Danio rerio trnt1, CCA tRNA nucleotidyltransferase 1, mitochondrial

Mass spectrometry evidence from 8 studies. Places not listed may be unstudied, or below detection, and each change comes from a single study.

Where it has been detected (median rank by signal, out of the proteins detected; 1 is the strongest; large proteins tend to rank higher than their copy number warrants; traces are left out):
- brain  #390 of 800 (1 study)
- retina  #800 of 1300 (1 study)
- PAC2 cells  #2300 of 6400 (1 study)
- embryo  #2000 of 3800 (1 study)
- sperm  #2500 of 4700 (1 study)
- larval trunk  #3500 of 6800 (1 study)
- ventricle  #3100 of 5000 (1 study)
- liver  #3400 of 5200 (1 study)
- atrium  #3500 of 5300 (1 study)